SVBP (Small vasohibin-binding protein) in Homo sapiens

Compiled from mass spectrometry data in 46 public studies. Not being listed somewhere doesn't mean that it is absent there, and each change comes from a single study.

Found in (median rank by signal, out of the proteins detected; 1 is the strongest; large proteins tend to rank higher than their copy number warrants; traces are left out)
  iPSC-derived dopaminergic neurons; rank 1200 of 8800 (1 study)
  iPSC-derived midbrain dopaminergic neurons; rank 2300 of 6800 (2 studies, 1000 to 3600)
  medulloblastoma; rank 2700 of 8200 (1 study)
  medulloblastoma tumor; rank 2700 of 8300 (1 study)
  embryoid bodies; rank 3000 of 7200 (1 study)
  iPSC-derived neurons; rank 3400 of 7500 (2 studies, 2800 to 3900)
  THP-1 cells; rank 3400 of 7100 (1 study)
  endothelial colony forming cells; rank 3700 of 8300 (1 study)
  K562 cells; rank 3100 of 5100 (3 studies, 1700 to 5400)
  SW1990 cells; rank 3700 of 7000 (1 study)
  HEK293T cells; rank 4000 of 7700 (2 studies, 1500 to 6500)
  HEK293 cells; rank 4000 of 7700 (4 studies, 3000 to 4900)
  induced pluripotent stem cells; rank 4200 of 7900 (3 studies, 3400 to 5400)
  HT-29 cells; rank 4400 of 8300 (2 studies, 4200 to 4700)
  iPSC-derived microglia; rank 4000 of 6500 (1 study)
  HUVEC; rank 4700 of 8900 (2 studies, 3500 to 5800)
  embryonic stem cells; rank 4900 of 9300 (2 studies, 4400 to 5400)
  microglia; rank 4300 of 7200 (1 study)
  SH-SY5Y cells; rank 4400 of 7500 (2 studies, 3600 to 5300)
  DAOY cells; rank 4500 of 7000 (1 study)
  Merkel cell carcinoma xenograft tumor (Homo sapiens with Mus musculus); rank 5800 of 11000 (1 study)
  SW620 cells; rank 4800 of 7200 (1 study)
  foreskin fibroblasts; rank 4900 of 7200 (1 study)
  COR-L24 cells; rank 5500 of 8500 (1 study)
  neural stem cells; rank 5500 of 8400 (2 studies, 4300 to 6700)
  blood outgrowth endothelial cells; rank 5600 of 8300 (1 study)

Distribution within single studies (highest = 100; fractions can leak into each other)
  haematopoietic and lymphoid cancer cell lines 100, bone cancer cell lines 62, autonomic ganglia cancer cell lines 60, urinary tract cancer cells 46, down to thyroid cancer cells 24
  embryoid bodies 100, induced pluripotent stem cells 85, foreskin fibroblasts 42
  embryonic stem cells 100, embryoid bodies 76, foreskin fibroblasts 47
  COG-LL-355h cells 100, A3 cells 98, PF-382 cells 98, KARPAS-45 cells 96, down to COG-LL-356h cells 35

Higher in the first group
  human neural stem cells differentiated in culture for 14 days vs human neural stem cells in culture; 14 days of differentiation (PBS) vs undifferentiated: 1.8× (n=3)
  FACS-sorted erythroid cells from in vitro differentiation of human CD34+ hematopoietic stem and progenitor cells; polychromatophilic stage vs late basophilic stage: 1.7× (n=4)
  human HEK293T cells; abasic-modified miR-34a vs negative control siRNA: 1.4× (n=5)
  human hiPSC-derived Ngn2-induced neurons vs human hiPSCs; Ngn2-induced neurons (18 days) vs hiPSCs: 4× (n=2)
  H9 human embryonic stem cells differentiating into induced neurons by NGN2 induction; day 2 vs day 0 of neuronal differentiation: 1.3× (n=2)
  H9 human embryonic stem cells differentiating into induced neurons by NGN2 induction; day 6 vs day 0 of neuronal differentiation: 1.8× (n=2)
  H9 human embryonic stem cells differentiating into induced neurons by NGN2 induction; day 8 vs day 0 of neuronal differentiation: 2.3× (n=2)
  H9 human embryonic stem cells differentiating into induced neurons by NGN2 induction; day 10 vs day 0 of neuronal differentiation: 2.2× (n=2)
  H9 human embryonic stem cells differentiating into induced neurons by NGN2 induction; day 12 vs day 0 of neuronal differentiation: 2.4× (n=2)
  human KOLF2.1J iPSCs differentiated into neurons in culture; day 10 of neuronal differentiation vs undifferentiated iPSCs: 1.9× (n=5)
  human KOLF2.1J iPSCs differentiated into neurons in culture; day 14 of neuronal differentiation vs undifferentiated iPSCs: 1.6× (n=5)
  human KOLF2.1J iPSCs differentiated into neurons in culture; day 21 of neuronal differentiation vs undifferentiated iPSCs: 1.6× (n=5)

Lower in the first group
  human A375 melanoma cells; riboflavin-deficient vs 1 µM riboflavin medium, 144 h: 1.9× (n=5)
  human A549 lung epithelial cells; A. baumannii outer membrane vesicles (100 μg/ml, 3 h) vs PBS: 1.8× (n=5)
  primary B cells isolated from human peripheral blood and cultured; EBV infection (4 days) vs uninfected: 1.6× (n=3)
  primary B cells isolated from human peripheral blood and cultured; EBV infection (7 days) vs uninfected: 1.9× (n=3)
  primary B cells isolated from human peripheral blood and cultured; EBV infection (14 days) vs uninfected: 1.9× (n=3)
  human Calu-3 lung adenocarcinoma cells; alpha variant SARS-CoV-2 (7 days) vs not infected: 1.4× (n=3)
  human DLD-1 colorectal cancer cells; WEHI-092 (10 µM, 6 h) vs DMSO: quantified only in DMSO 6 h (n=5)
  human DLD-1 colorectal adenocarcinoma cells; WEHI-092 (6 h) vs DMSO: quantified only in control 6 h (n=5)
  embryoid bodies differentiated from human HS980 embryonic stem cells vs human HS980 embryonic stem cells; embryoid body differentiation vs undifferentiated stem cells: 1.3× (n=3)
  human HEK293T cells; 10-fold excess cysteine vs complete medium (24 h): 1.7× (n=4)
  human HepG2 hepatoma cells; acetaminophen plus interleukin-6 vs interleukin-6 alone: 1.9× (n=3)
  human HepG2 hepatoma cells; diclofenac plus interleukin-6 vs interleukin-6 alone: 1.9× (n=3)
  human HepG2 hepatoma cells; diclofenac vs DMSO vehicle: 2.6× (n=3)
  human HMC3 microglial cells; narciclasine (24 h) vs DMSO: 3.9× (n=3)
  human HMC3 microglial cells; Torin2 (24 h) vs DMSO: 3.1× (n=3)
  human induced pluripotent stem cells differentiated into keratinocytes in culture; day 17 of differentiation vs day 0: 2× (n=5)
  human iPSC-derived (KOLF2.1J) neurons differentiated for 21 days; H1N1 (MOI 5, 5 days) vs mock infection: 2× (n=3)
  human iPSC-derived (KOLF2.1J) neurons differentiated for 21 days; HSV-1 (MOI 0.1, 5 days) vs mock infection: 3.3× (n=3)
  human iPSC-derived (KOLF2.1J) neurons differentiated for 21 days; HSV-1 (MOI 1, 5 days) vs mock infection: 6× (n=3)
  human induced pluripotent stem cell-derived retinal pigment epithelium monolayers; 48 h after enzymatic dissociation vs undissociated monolayer: 1.5× (n=3)
  in vitro differentiated human SGBS adipocytes; 10 µM TBBPA vs DMSO (4 days): 2× (n=4)
  in vitro differentiated human SGBS adipocytes; rosiglitazone vs DMSO (8 days): 1.7× (n=3)
  in vitro differentiated human SGBS adipocytes; 10 µM TBBPA vs DMSO (8 days): 2.3× (n=4)
  in vitro differentiated human SGBS adipocytes; 10 µM TBBPS vs DMSO (8 days): 1.5× (n=4)
  in vitro differentiated human SGBS adipocytes; 10 µM TCBPA vs DMSO (8 days): 1.7× (n=4)
  human SH-SY5Y neuroblastoma cells; retinoic acid then retinoic acid plus TPA in 3% FBS for 6 days vs undifferentiated: 8.2× (n=3)
  human THP-1 cells; Semliki Forest virus infection vs mock: 1.9× (n=4)

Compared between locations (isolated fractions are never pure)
  Homo sapiens; fibroblasts vs iPSCs: 2× lower (n=3)
  Homo sapiens; foreskin fibroblasts vs HS980 embryonic stem cells: 2.1× lower (n=3)
  Homo sapiens; HT-29 cells vs iPSCs: 1.3× lower (n=3)
  Homo sapiens; RKO cells vs iPSCs: 4.1× lower (n=3)